copR (Transcriptional activator CopR) in Pseudomonas putida

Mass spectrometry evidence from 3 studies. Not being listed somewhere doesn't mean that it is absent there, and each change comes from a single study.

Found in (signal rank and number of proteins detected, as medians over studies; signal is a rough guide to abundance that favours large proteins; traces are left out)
* cultured cells; #1300 of 1900 (1 study)

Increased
* Pseudomonas putida KT2440 strain HGL0500 cultured in M9 glucose medium; isoprenol vs no isoprenol: 2.9-fold (n=3)
* Pseudomonas putida KT2440 strain HGL0638 cultured in M9 glucose medium; isoprenol vs no isoprenol: 2.7-fold (n=3)
* Pseudomonas putida KT2440 strain HGL0640 cultured in M9 glucose medium; isoprenol vs no isoprenol: 4-fold (n=3)

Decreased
* Pseudomonas putida KT2440 wild-type strain cultures; acetate vs glucose as carbon source: 12-fold (n=3)
* Pseudomonas putida KT2440 wild-type strain cultures; glucose with acetate vs glucose alone: 9.3-fold (n=3)
* Pseudomonas putida KT2440 engineered strain 2595; 48 h vs 8 h in tubes: quantified only in tube 8 h (n=3)